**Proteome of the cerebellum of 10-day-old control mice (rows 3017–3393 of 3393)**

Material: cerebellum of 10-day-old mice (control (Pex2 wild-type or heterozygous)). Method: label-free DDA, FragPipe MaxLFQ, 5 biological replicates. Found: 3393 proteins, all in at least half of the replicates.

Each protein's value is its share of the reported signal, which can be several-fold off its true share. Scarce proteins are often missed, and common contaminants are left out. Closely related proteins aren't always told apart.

Protein SAAL1 (Saal1): 17 ppm; Putative divalent cation/proton antiporter TMEM165 (Tmem165): 17 ppm; Cyclin-dependent kinase 17 (Cdk17): 17 ppm; Serine/threonine-protein phosphatase 2A 55 kDa regulatory subunit B delta isoform (Ppp2r2d): 17 ppm; p21-activated protein kinase-interacting protein 1 (Pak1ip1): 17 ppm; Ribosome quality control complex subunit TCF25 (Tcf25): 17 ppm; Cytokine receptor-like factor 3 (Crlf3): 17 ppm; F-box only protein 7 (Fbxo7): 17 ppm; Cytospin-A (Specc1l): 17 ppm, found in 4 of 5; Gamma-glutamylcyclotransferase (Ggct): 17 ppm; 5'-AMP-activated protein kinase catalytic subunit alpha-1 (Prkaa1): 17 ppm; GPI-anchor transamidase component PIGT (Pigt): 17 ppm; Glycerophosphocholine cholinephosphodiesterase ENPP6 (Enpp6): 17 ppm; FK506-binding protein 15 (Fkbp15): 17 ppm; Ubiquitin-protein ligase E3C (Ube3c): 17 ppm.
Neuronal calcium sensor 1 (Ncs1): 17 ppm; F-actin-uncapping protein LRRC16A (Carmil1): 17 ppm; Cyclin-T1 (Ccnt1): 17 ppm, found in 4 of 5; GDP-fucose protein O-fucosyltransferase 2 (Pofut2): 17 ppm, found in 4 of 5; Renin receptor (Atp6ap2): 17 ppm, found in 4 of 5; Aminomethyltransferase, mitochondrial (Amt): 17 ppm; Mitotic spindle assembly checkpoint protein MAD1 (Mad1l1): 17 ppm, found in 4 of 5; COMM domain-containing protein 2 (Commd2): 17 ppm, found in 4 of 5; Collagen alpha-1(XVIII) chain (Col18a1): 17 ppm; E3 ubiquitin-protein ligase MYCBP2 (Mycbp2): 17 ppm; Voltage-dependent L-type calcium channel subunit beta-4 (Cacnb4): 17 ppm, found in 4 of 5; WAS/WASL-interacting protein family member 2 (Wipf2): 17 ppm; C-Jun-amino-terminal kinase-interacting protein 4 (Spag9): 17 ppm; E3 SUMO-protein ligase PIAS1 (Pias1): 17 ppm, found in 4 of 5; Histone chaperone ASF1A (Asf1a): 16 ppm.
Geranylgeranyl transferase type-2 subunit alpha (Rabggta): 16 ppm; Proliferation marker protein Ki-67 (Mki67): 16 ppm; Sorbitol dehydrogenase (Sord): 16 ppm; Netrin receptor DCC (Dcc): 16 ppm; Choline transporter-like protein 1 (Slc44a1): 16 ppm, found in 4 of 5; Exosome complex component MTR3 (Exosc6): 16 ppm; Plakophilin-4 (Pkp4): 16 ppm; Protein transport protein Sec24A (Sec24a): 16 ppm; Calcium uptake protein 1, mitochondrial (Micu1): 16 ppm; Acyl-CoA-binding domain-containing protein 5 (Acbd5): 16 ppm, found in 4 of 5; Sentrin-specific protease 7 (Senp7): 16 ppm; DnaJ homolog subfamily C member 10 (Dnajc10): 16 ppm; Phosphatidate cytidylyltransferase, mitochondrial (Tamm41): 16 ppm, found in 4 of 5; U5 small nuclear ribonucleoprotein TSSC4 (Tssc4): 16 ppm; Palmitoyltransferase ZDHHC17 (Zdhhc17): 16 ppm, found in 4 of 5.
Bromodomain-containing protein 2 (Brd2): 16 ppm, found in 4 of 5; Ankycorbin (Rai14): 16 ppm, found in 4 of 5; Anaphase-promoting complex subunit 4 (Anapc4): 16 ppm, found in 4 of 5; EH domain-binding protein 1 (Ehbp1): 16 ppm; RNA polymerase II-associated protein 3 (Rpap3): 16 ppm; Replication factor C subunit 2 (Rfc2): 16 ppm, found in 4 of 5; Anaphase-promoting complex subunit CDC26 (Cdc26): 16 ppm; Pyrroline-5-carboxylate reductase 1, mitochondrial (Pycr1): 16 ppm; Nucleoredoxin (Nxn): 16 ppm, found in 4 of 5; DENN domain-containing protein 10 (Dennd10): 16 ppm, found in 4 of 5; Immunoglobulin superfamily containing leucine-rich repeat protein 2 (Islr2): 16 ppm, found in 4 of 5; N-acetylgalactosamine kinase (Galk2): 16 ppm; ATP-binding cassette sub-family F member 3 (Abcf3): 16 ppm; Regulating synaptic membrane exocytosis protein 2 (Rims2): 16 ppm, found in 4 of 5; E3 ubiquitin-protein ligase RNF114 (Rnf114): 16 ppm.
Angiotensinogen (Agt): 16 ppm, found in 3 of 5; Splicing regulatory glutamine/lysine-rich protein 1 (Srek1): 16 ppm, found in 3 of 5; Set1/Ash2 histone methyltransferase complex subunit ASH2 (Ash2l): 16 ppm, found in 3 of 5; Double-stranded RNA-binding protein Staufen homolog 1 (Stau1): 16 ppm; Activating transcription factor 7-interacting protein 1 (Atf7ip): 16 ppm; Transcriptional repressor protein YY1 (Yy1): 16 ppm; Zinc finger CCCH domain-containing protein 11A (Zc3h11a): 16 ppm; TGF-beta-activated kinase 1 and MAP3K7-binding protein 1 (Tab1): 16 ppm, found in 4 of 5; Large ribosomal subunit protein mL62 (Mrpl58): 16 ppm; Scaffold attachment factor B2 (Safb2): 16 ppm; Zinc finger C3HC-type protein 1 (Zc3hc1): 16 ppm, found in 4 of 5; H(+)/Cl(-) exchange transporter 4 (Clcn4): 16 ppm, found in 3 of 5; Syntaxin-5 (Stx5): 16 ppm, found in 3 of 5; AT-rich interactive domain-containing protein 2 (Arid2): 16 ppm; Small ribosomal subunit protein uS3m (Mrps24): 16 ppm, found in 4 of 5.
Ankyrin repeat domain-containing protein 13A (Ankrd13a): 16 ppm; Ribonuclease H2 subunit B (Rnaseh2b): 16 ppm; Trafficking protein particle complex subunit 1 (Trappc1): 16 ppm, found in 4 of 5; CAP-Gly domain-containing linker protein 1 (Clip1): 15 ppm; Agrin (Agrn): 15 ppm; Homeobox protein cut-like 1 (Cux1): 15 ppm; 182 kDa tankyrase-1-binding protein (Tnks1bp1): 15 ppm; Ryanodine receptor 2 (Ryr2): 15 ppm; La-related protein 6 (Larp6): 15 ppm; Protein virilizer homolog (Virma): 15 ppm; NAD(P)H dehydrogenase [quinone] 1 (Nqo1): 15 ppm, found in 4 of 5; WD repeat-containing protein 11 (Wdr11): 15 ppm; Phosphatidylinositol-3-phosphate phosphatase MTMR1 (Mtmr1): 15 ppm, found in 4 of 5; Quinone oxidoreductase-like protein 2 (Cryzl2): 15 ppm, found in 3 of 5; Charged multivesicular body protein 3 (Chmp3): 15 ppm, found in 3 of 5.
Volume-regulated anion channel subunit LRRC8A (Lrrc8a): 15 ppm, found in 3 of 5; Prostaglandin F2 receptor negative regulator (Ptgfrn): 15 ppm; RNA-binding protein 7 (Rbm7): 15 ppm; Integrin alpha-6 (Itga6): 15 ppm; Oxysterol-binding protein-related protein 2 (Osbpl2): 15 ppm, found in 3 of 5; GMP reductase 2 (Gmpr2): 15 ppm, found in 3 of 5; NHL repeat-containing protein 2 (Nhlrc2): 15 ppm; N-alpha-acetyltransferase 30 (Naa30): 15 ppm; Tyrosine-protein kinase Yes (Yes1): 15 ppm; Extended synaptotagmin-2 (Esyt2): 15 ppm, found in 4 of 5; Raftlin-2 (Rftn2): 15 ppm; RING-type E3 ubiquitin-protein ligase PPIL2 (Ppil2): 15 ppm; CWF19-like protein 1 (Cwf19l1): 15 ppm, found in 4 of 5; Gamma-aminobutyric acid receptor subunit alpha-1 (Gabra1): 15 ppm, found in 3 of 5; Serine/threonine-protein phosphatase 6 regulatory ankyrin repeat subunit A (Ankrd28): 15 ppm.
Trafficking protein particle complex subunit 11 (Trappc11): 15 ppm; LysM and putative peptidoglycan-binding domain-containing protein 1 (Lysmd1): 15 ppm; Prostaglandin reductase 1 (Ptgr1): 15 ppm; Target of rapamycin complex subunit LST8 (Mlst8): 15 ppm, found in 3 of 5; Chondroitin sulfate proteoglycan 4 (Cspg4): 15 ppm; Sorting nexin-18 (Snx18): 15 ppm, found in 4 of 5; Nucleobindin-1 (Nucb1): 15 ppm, found in 4 of 5; Zinc finger MYM-type protein 2 (Zmym2): 15 ppm; SH3 and PX domain-containing protein 2B (Sh3pxd2b): 15 ppm, found in 4 of 5; Small ribosomal subunit protein uS17m (Mrps17): 15 ppm, found in 4 of 5; Anaphase-promoting complex subunit 2 (Anapc2): 14 ppm; Zinc finger matrin-type protein 2 (Zmat2): 14 ppm, found in 4 of 5; Ubiquitin-like protein 5 (Ubl5): 14 ppm, found in 3 of 5; Rho GTPase-activating protein 12 (Arhgap12): 14 ppm, found in 4 of 5; MAP7 domain-containing protein 2 (Map7d2): 14 ppm, found in 4 of 5.
Double-stranded RNA-specific editase 1 (Adarb1): 14 ppm, found in 4 of 5; Charged multivesicular body protein 2b (Chmp2b): 14 ppm, found in 3 of 5; Ribosome quality control complex subunit NEMF (Nemf): 14 ppm; Thioredoxin reductase 2, mitochondrial (Txnrd2): 14 ppm, found in 4 of 5; Adhesion G-protein coupled receptor G1 (Adgrg1): 14 ppm; Zinc finger protein 830 (Znf830): 14 ppm; BCAS3 microtubule associated cell migration factor (Bcas3): 14 ppm, found in 3 of 5; Huntingtin (Htt): 14 ppm, found in 4 of 5; Vang-like protein 2 (Vangl2): 14 ppm, found in 4 of 5; Serine/threonine-protein kinase TAO2 (Taok2): 14 ppm, found in 4 of 5; Protein unc-13 homolog A (Unc13a): 14 ppm; ADP-ribose pyrophosphatase, mitochondrial (Nudt9): 14 ppm, found in 4 of 5; Adenylate cyclase type 1 (Adcy1): 14 ppm; Motile sperm domain-containing protein 2 (Mospd2): 14 ppm; Regulatory-associated protein of mTOR (Rptor): 14 ppm.
La-related protein 4B (Larp4b): 14 ppm; Paxillin (Pxn): 14 ppm; Acyl-coenzyme A thioesterase MBLAC2 (Mblac2): 14 ppm, found in 4 of 5; Cleavage stimulation factor subunit 2 (Cstf2): 14 ppm, found in 3 of 5; Nucleolar protein 16 (Nop16): 14 ppm; Serine/threonine-protein phosphatase 1 regulatory subunit 10 (Ppp1r10): 14 ppm; Cytosolic 5'-nucleotidase 3A (Nt5c3a): 14 ppm, found in 4 of 5; Septin-10 (Septin10): 14 ppm, found in 4 of 5; Protoporphyrinogen oxidase (Ppox): 14 ppm, found in 4 of 5; Coiled-coil domain-containing protein 93 (Ccdc93): 14 ppm, found in 4 of 5; UPF0461 protein C5orf24 homolog (Q80X32): 14 ppm, found in 3 of 5; Melanoma inhibitory activity protein 2 (Mia2): 14 ppm; SR-related and CTD-associated factor 4 (Scaf4): 14 ppm, found in 3 of 5; Trafficking protein particle complex subunit 9 (Trappc9): 14 ppm; EH domain-containing protein 4 (Ehd4): 14 ppm.
Small ribosomal subunit protein mS35 (Mrps35): 14 ppm, found in 3 of 5; Protocadherin-16 (Dchs1): 14 ppm; Alpha-mannosidase 2C1 (Man2c1): 14 ppm; Histone-lysine N-methyltransferase NSD3 (Nsd3): 13 ppm, found in 4 of 5; Tropomodulin-1 (Tmod1): 13 ppm, found in 3 of 5; Casein kinase I isoform epsilon (Csnk1e): 13 ppm, found in 3 of 5; Nipped-B-like protein (Nipbl): 13 ppm; WASH complex subunit 5 (Washc5): 13 ppm, found in 4 of 5; Aminopeptidase N (Anpep): 13 ppm; Sphingomyelin phosphodiesterase 2 (Smpd2): 13 ppm, found in 4 of 5; Nuclear valosin-containing protein-like (Nvl): 13 ppm; Zinc finger MYND domain-containing protein 11 (Zmynd11): 13 ppm; GrpE protein homolog 1, mitochondrial (Grpel1): 13 ppm, found in 4 of 5; Syntaxin-binding protein 3 (Stxbp3): 13 ppm; Rho GTPase-activating protein 44 (Arhgap44): 13 ppm, found in 4 of 5.
Histone-lysine N-methyltransferase SETD1A (Setd1a): 13 ppm; Alpha-N-acetylgalactosaminidase (Naga): 13 ppm, found in 3 of 5; Wings apart-like protein homolog (Wapl): 13 ppm, found in 4 of 5; NAD-dependent protein deacylase sirtuin-5, mitochondrial (Sirt5): 13 ppm, found in 3 of 5; Antithrombin-III (Serpinc1): 13 ppm, found in 4 of 5; Large ribosomal subunit protein uL30-like 1 (Rpl7l1): 13 ppm; Serine/threonine-protein phosphatase 6 regulatory ankyrin repeat subunit B (Ankrd44): 13 ppm; Cellular retinoic acid-binding protein 1 (Crabp1): 13 ppm, found in 4 of 5; Oxysterol-binding protein-related protein 6 (Osbpl6): 13 ppm, found in 3 of 5; Protein PRRC2B (Prrc2b): 13 ppm; Solute carrier family 12 member 4 (Slc12a4): 13 ppm; Cleavage and polyadenylation specificity factor subunit 2 (Cpsf2): 13 ppm; Calcium-activated potassium channel subunit alpha-1 (Kcnma1): 13 ppm, found in 4 of 5; Actin-histidine N-methyltransferase (Setd3): 13 ppm, found in 3 of 5; Tetratricopeptide repeat protein 9C (Ttc9c): 13 ppm, found in 4 of 5.
Exosome complex component RRP41 (Exosc4): 13 ppm; Interferon regulatory factor 2-binding protein 2 (Irf2bp2): 13 ppm, found in 3 of 5; Endoribonuclease LACTB2 (Lactb2): 13 ppm, found in 4 of 5; Thymocyte nuclear protein 1 (Thyn1): 13 ppm, found in 4 of 5; Roundabout homolog 2 (Robo2): 13 ppm, found in 3 of 5; Dual specificity mitogen-activated protein kinase kinase 7 (Map2k7): 12 ppm; Elongator complex protein 4 (Elp4): 12 ppm, found in 3 of 5; Neuronal vesicle trafficking-associated protein 1 (Nsg1): 12 ppm, found in 3 of 5; Histone-lysine N-methyltransferase EHMT1 (Ehmt1): 12 ppm, found in 4 of 5; Vesicle transport protein GOT1B (Golt1b): 12 ppm, found in 3 of 5; General transcription factor 3C polypeptide 2 (Gtf3c2): 12 ppm, found in 4 of 5; Large ribosomal subunit protein mL45 (Mrpl45): 12 ppm, found in 3 of 5; E3 ubiquitin-protein ligase UBR5 (Ubr5): 12 ppm; Nucleolar protein 4-like (Nol4l): 12 ppm; Histone-lysine N-methyltransferase NSD2 (Nsd2): 12 ppm.
AF4/FMR2 family member 4 (Aff4): 12 ppm; Nidogen-2 (Nid2): 12 ppm, found in 4 of 5; Legumain (Lgmn): 12 ppm; Small ribosomal subunit protein bS21m (Mrps21): 12 ppm, found in 3 of 5; Phosphatidylinositol-3-phosphate phosphatase MTMR7 (Mtmr7): 12 ppm; Engulfment and cell motility protein 1 (Elmo1): 12 ppm, found in 3 of 5; cGMP-dependent 3',5'-cyclic phosphodiesterase (Pde2a): 12 ppm, found in 3 of 5; FAST kinase domain-containing protein 4 (Tbrg4): 12 ppm; Serine/threonine-protein kinase PAK 5 (Pak5): 12 ppm; Ephrin-B1 (Efnb1): 12 ppm, found in 3 of 5; TOX high mobility group box family member 4 (Tox4): 12 ppm, found in 3 of 5; Actin-binding LIM protein 2 (Ablim2): 12 ppm, found in 3 of 5; Protein scribble homolog (Scrib): 12 ppm, found in 3 of 5; DnaJ homolog subfamily C member 2 (Dnajc2): 12 ppm; Golgin subfamily A member 5 (Golga5): 12 ppm.
Negative elongation factor A (Nelfa): 12 ppm, found in 3 of 5; Tyrosine-protein kinase ABL2 (Abl2): 12 ppm; Ubiquitin carboxyl-terminal hydrolase 8 (Usp8): 12 ppm; [Pyruvate dehydrogenase (acetyl-transferring)] kinase isozyme 2, mitochondrial (Pdk2): 12 ppm, found in 3 of 5; Protein AMBP (Ambp): 12 ppm, found in 3 of 5; Laminin subunit beta-2 (Lamb2): 12 ppm; Condensin complex subunit 2 (Ncaph): 12 ppm; Cadherin EGF LAG seven-pass G-type receptor 3 (Celsr3): 12 ppm, found in 3 of 5; Disks large-associated protein 1 (Dlgap1): 11 ppm, found in 3 of 5; Mitogen-activated protein kinase 7 (Mapk7): 11 ppm, found in 4 of 5; BTB/POZ domain-containing protein KCTD8 (Kctd8): 11 ppm, found in 3 of 5; Sulfite oxidase, mitochondrial (Suox): 11 ppm, found in 4 of 5; Lipopolysaccharide-responsive and beige-like anchor protein (Lrba): 11 ppm; Cysteine and glycine-rich protein 2 (Csrp2): 11 ppm; Glutamate receptor ionotropic, kainate 2 (Grik2): 11 ppm, found in 3 of 5.
Pro-interleukin-16 (Il16): 11 ppm; Pseudouridylate synthase 7 homolog (Pus7): 11 ppm, found in 3 of 5; CAP-Gly domain-containing linker protein 3 (Clip3): 11 ppm; Calmin (Clmn): 11 ppm; Cytospin-B (Specc1): 11 ppm; Protein ABHD1 (Abhd1): 11 ppm, found in 3 of 5; L-fucose kinase (Fcsk): 11 ppm, found in 4 of 5; Integrin alpha-V (Itgav): 11 ppm, found in 4 of 5; Choline transporter-like protein 2 (Slc44a2): 11 ppm, found in 3 of 5; Basement membrane-specific heparan sulfate proteoglycan core protein (Hspg2): 11 ppm; Ubiquitin-associated and SH3 domain-containing protein B (Ubash3b): 11 ppm, found in 4 of 5; Cytosolic arginine sensor for mTORC1 subunit 2 (Castor2): 11 ppm, found in 4 of 5; Putative RNA-binding protein 15B (Rbm15b): 11 ppm, found in 3 of 5; Trafficking protein particle complex subunit 4 (Trappc4): 11 ppm, found in 3 of 5; Synaptotagmin-11 (Syt11): 11 ppm.
Sodium bicarbonate cotransporter 3 (Slc4a7): 11 ppm; Extended synaptotagmin-1 (Esyt1): 11 ppm, found in 4 of 5; Calcium/calmodulin-dependent protein kinase type II subunit alpha (Camk2a): 11 ppm, found in 3 of 5; E1A-binding protein p400 (Ep400): 11 ppm; Integrator complex subunit 7 (Ints7): 11 ppm; Uncharacterized protein C1orf198 homolog (Q8C3W1): 11 ppm; MMS19 nucleotide excision repair protein homolog (Mms19): 11 ppm; Protein YIPF5 (Yipf5): 11 ppm, found in 3 of 5; Chromogranin-A (Chga): 10 ppm; Signal recognition particle receptor subunit alpha (Srpra): 10 ppm, found in 4 of 5; CUE domain-containing protein 2 (Cuedc2): 10 ppm, found in 3 of 5; Transmembrane and coiled-coil domains protein 2 (Tmcc2): 10 ppm, found in 4 of 5; Swi5-dependent recombination DNA repair protein 1 homolog (Sfr1): 10 ppm; Histone-lysine N-methyltransferase, H3 lysine-36 specific (Nsd1): 10 ppm; G-protein coupled receptor-associated sorting protein 1 (Gprasp1): 10 ppm.
Proteasome assembly chaperone 2 (Psmg2): 10 ppm, found in 3 of 5; Thioredoxin domain-containing protein 15 (Txndc15): 10 ppm, found in 3 of 5; Centrin-2 (Cetn2): 10 ppm; Integrin alpha-7 (Itga7): 10 ppm; Integrator complex subunit 4 (Ints4): 10 ppm, found in 3 of 5; WD repeat-containing protein 91 (Wdr91): 10 ppm; Adenomatous polyposis coli protein (Apc): 10 ppm; CDK5 regulatory subunit-associated protein 3 (Cdk5rap3): 9.9 ppm, found in 3 of 5; Plastin-2 (Lcp1): 9.9 ppm, found in 3 of 5; DNA ligase 1 (Lig1): 9.9 ppm, found in 4 of 5; Small ribosomal subunit protein mS27 (Mrps27): 9.9 ppm, found in 3 of 5; Transforming acidic coiled-coil-containing protein 2 (Tacc2): 9.8 ppm; Ras/Rap GTPase-activating protein SynGAP (Syngap1): 9.8 ppm, found in 3 of 5; Selenocysteine-specific elongation factor (Eefsec): 9.8 ppm, found in 4 of 5; Cytosolic carboxypeptidase 1 (Agtpbp1): 9.7 ppm.
Notchless protein homolog 1 (Nle1): 9.7 ppm, found in 4 of 5; Pyridoxine-5'-phosphate oxidase (Pnpo): 9.6 ppm, found in 3 of 5; Pescadillo homolog (Pes1): 9.6 ppm; Rab-3A-interacting protein (Rab3ip): 9.5 ppm, found in 3 of 5; E3 ubiquitin-protein ligase HECTD3 (Hectd3): 9.5 ppm, found in 3 of 5; Protein Wiz (Wiz): 9.5 ppm, found in 4 of 5; Large ribosomal subunit protein uL14m (Mrpl14): 9.5 ppm, found in 3 of 5; Eukaryotic translation initiation factor 4E type 2 (Eif4e2): 9.4 ppm, found in 3 of 5; SURP and G-patch domain-containing protein 1 (Sugp1): 9.4 ppm, found in 3 of 5; 3-phosphoinositide-dependent protein kinase 1 (Pdpk1): 9.4 ppm, found in 3 of 5; DNA polymerase delta subunit 2 (Pold2): 9.4 ppm, found in 3 of 5; Biorientation of chromosomes in cell division protein 1-like 1 (Bod1l): 9.3 ppm; Signal transducer and activator of transcription 1 (Stat1): 9.3 ppm, found in 4 of 5; Chloride channel CLIC-like protein 1 (Clcc1): 9.2 ppm; Soluble lamin-associated protein of 75 kDa (Fam169a): 9.1 ppm, found in 3 of 5.
NHS-like protein 2 (Nhsl2): 9.1 ppm; PR domain zinc finger protein 8 (Prdm8): 9.1 ppm; OTU domain-containing protein 7B (Otud7b): 9 ppm; Malonyl-CoA decarboxylase, mitochondrial (Mlycd): 9 ppm, found in 4 of 5; 2-hydroxyacyl-CoA lyase 2 (Ilvbl): 9 ppm, found in 3 of 5; Lysine-specific demethylase 3B (Kdm3b): 8.9 ppm; U3 small nucleolar RNA-associated protein 18 homolog (Utp18): 8.9 ppm, found in 4 of 5; Microtubule-associated tumor suppressor candidate 2 homolog (Mtus2): 8.9 ppm; Receptor-type tyrosine-protein phosphatase alpha (Ptpra): 8.9 ppm, found in 3 of 5; Armadillo-like helical domain-containing protein 3 (Armh3): 8.8 ppm, found in 4 of 5; Probable aminopeptidase NPEPL1 (Npepl1): 8.7 ppm, found in 4 of 5; Peroxisomal biogenesis factor 19 (Pex19): 8.7 ppm, found in 3 of 5; Cytoplasmic tRNA 2-thiolation protein 2 (Ctu2): 8.6 ppm, found in 4 of 5; Protein arginine N-methyltransferase 7 (Prmt7): 8.6 ppm, found in 3 of 5; CXXC-type zinc finger protein 1 (Cxxc1): 8.6 ppm.
Centrosomal protein of 170 kDa protein B (Cep170b): 8.6 ppm, found in 3 of 5; General transcription factor 3C polypeptide 5 (Gtf3c5): 8.5 ppm, found in 3 of 5; Integrator complex subunit 8 (Ints8): 8.5 ppm, found in 4 of 5; Serine/threonine-protein kinase LMTK3 (Lmtk3): 8.4 ppm, found in 4 of 5; Metabotropic glutamate receptor 5 (Grm5): 8.4 ppm; Serine/threonine-protein kinase 25 (Stk25): 8.4 ppm, found in 3 of 5; [F-actin]-monooxygenase MICAL3 (Mical3): 8.3 ppm, found in 3 of 5; G-protein coupled receptor-associated protein LMBRD2 (Lmbrd2): 8.3 ppm; Vacuolar ATPase assembly protein VMA22 (Vma22): 8.3 ppm, found in 3 of 5; Poly(A)-specific ribonuclease PARN (Parn): 8.3 ppm, found in 3 of 5; Gasdermin-D (Gsdmd): 8.3 ppm, found in 3 of 5; von Willebrand factor A domain-containing protein 8 (Vwa8): 8.3 ppm, found in 3 of 5; Serine/threonine-protein kinase 10 (Stk10): 8.2 ppm, found in 4 of 5; Exosome complex exonuclease RRP42 (Exosc7): 8.2 ppm, found in 3 of 5; Plexin domain-containing protein 2 (Plxdc2): 8.1 ppm, found in 3 of 5.
Rab11 family-interacting protein 5 (Rab11fip5): 8 ppm, found in 3 of 5; FAD-linked sulfhydryl oxidase ALR (Gfer): 7.9 ppm, found in 3 of 5; F-box only protein 41 (Fbxo41): 7.9 ppm; Carbonic anhydrase 1 (Ca1): 7.8 ppm, found in 3 of 5; Metabotropic glutamate receptor 4 (Grm4): 7.8 ppm, found in 3 of 5; Voltage-dependent L-type calcium channel subunit beta-3 (Cacnb3): 7.7 ppm, found in 3 of 5; PH-interacting protein (Phip): 7.7 ppm, found in 3 of 5; Cation-independent mannose-6-phosphate receptor (Igf2r): 7.7 ppm, found in 3 of 5; FERRY endosomal RAB5 effector complex subunit 3 (Ferry3): 7.6 ppm, found in 3 of 5; Histone lysine acetyltransferase CREBBP (Crebbp): 7.6 ppm; Intermembrane lipid transfer protein VPS13C (Vps13c): 7.5 ppm, found in 3 of 5; CBP80/20-dependent translation initiation factor (Ctif): 7.5 ppm; Enhancer of mRNA-decapping protein 3 (Edc3): 7.2 ppm, found in 3 of 5; Protein OS-9 (Os9): 7.2 ppm, found in 4 of 5; [F-actin]-monooxygenase MICAL1 (Mical1): 7.1 ppm, found in 4 of 5.
General transcription factor IIE subunit 1 (Gtf2e1): 7.1 ppm, found in 3 of 5; Thioredoxin reductase-like selenoprotein T (Selenot): 7.1 ppm, found in 4 of 5; U3 small nucleolar RNA-interacting protein 2 (Rrp9): 7 ppm, found in 4 of 5; RNA-binding protein 42 (Rbm42): 6.9 ppm, found in 3 of 5; Ankyrin repeat domain-containing protein 17 (Ankrd17): 6.9 ppm, found in 3 of 5; E3 ubiquitin-protein ligase BRE1B (Rnf40): 6.8 ppm, found in 3 of 5; 3'-5' RNA helicase YTHDC2 (Ythdc2): 6.8 ppm, found in 3 of 5; WW domain-containing oxidoreductase (Wwox): 6.8 ppm, found in 3 of 5; Mediator of RNA polymerase II transcription subunit 1 (Med1): 6.7 ppm; Protein FAM234B (Fam234b): 6.5 ppm, found in 3 of 5; CMP-sialic acid transporter (Slc35a1): 6.5 ppm, found in 3 of 5; Phosphatidylinositide phosphatase SAC2 (Inpp5f): 6.3 ppm, found in 3 of 5; Rap guanine nucleotide exchange factor 2 (Rapgef2): 6.2 ppm, found in 3 of 5; Regulator of G-protein signaling 10 (Rgs10): 6.1 ppm; Msx2-interacting protein (Spen): 6.1 ppm, found in 3 of 5.
Forkhead box protein K2 (Foxk2): 6 ppm, found in 3 of 5; Small ribosomal subunit protein mS40 (Mrps18b): 6 ppm; Vascular cell adhesion protein 1 (Vcam1): 6 ppm, found in 3 of 5; TBC1 domain family member 9B (Tbc1d9b): 6 ppm, found in 3 of 5; Protein tweety homolog 3 (Ttyh3): 5.9 ppm, found in 3 of 5; Membrane-associated guanylate kinase, WW and PDZ domain-containing protein 1 (Magi1): 5.9 ppm, found in 3 of 5; Bromodomain-containing protein 7 (Brd7): 5.9 ppm, found in 3 of 5; Junction-mediating and -regulatory protein (Jmy): 5.8 ppm, found in 3 of 5; Mediator of RNA polymerase II transcription subunit 12 (Med12): 5.8 ppm, found in 4 of 5; Rho guanine nucleotide exchange factor 10-like protein (Arhgef10l): 5.5 ppm, found in 3 of 5; RAS guanyl-releasing protein 2 (Rasgrp2): 5.4 ppm, found in 4 of 5; Voltage-dependent R-type calcium channel subunit alpha-1E (Cacna1e): 5.3 ppm, found in 3 of 5; Chromobox protein homolog 6 (Cbx6): 5.1 ppm, found in 3 of 5; Mitogen-activated protein kinase kinase kinase kinase 3 (Map4k3): 5.1 ppm; TBC1 domain family member 5 (Tbc1d5): 4.7 ppm, found in 3 of 5.
Genetic suppressor element 1 (Gse1): 4.5 ppm, found in 3 of 5; Ubiquitin carboxyl-terminal hydrolase 11 (Usp11): 4.3 ppm, found in 3 of 5; Zinc finger E-box-binding homeobox 1 (Zeb1): 4.2 ppm; Zinc finger protein 629 (Znf629): 4.2 ppm, found in 4 of 5; WW domain-containing adapter protein with coiled-coil (Wac): 3.8 ppm; Retinol dehydrogenase 13 (Rdh13): 3.8 ppm, found in 3 of 5; Cell surface hyaluronidase (Cemip2): 3.7 ppm; Raftlin (Rftn1): 3.6 ppm, found in 3 of 5; Lysine-specific demethylase 5B (Kdm5b): 3.6 ppm, found in 3 of 5; Trinucleotide repeat-containing gene 6B protein (Tnrc6b): 3.6 ppm, found in 3 of 5; G protein-coupled receptor kinase 6 (Grk6): 3.5 ppm, found in 3 of 5; HIRA-interacting protein 3 (Hirip3): 3.5 ppm, found in 3 of 5; IQ motif and SEC7 domain-containing protein 2 (Iqsec2): 3.4 ppm, found in 4 of 5; Non-lysosomal glucosylceramidase (Gba2): 2.8 ppm, found in 3 of 5; Zinc finger protein ZFPM2 (Zfpm2): 2.7 ppm, found in 4 of 5.
Spermatogenesis-associated protein 13 (Spata13): 2.6 ppm, found in 3 of 5; High mobility group nucleosome-binding domain-containing protein 3 (Hmgn3): 1.6 ppm, found in 3 of 5.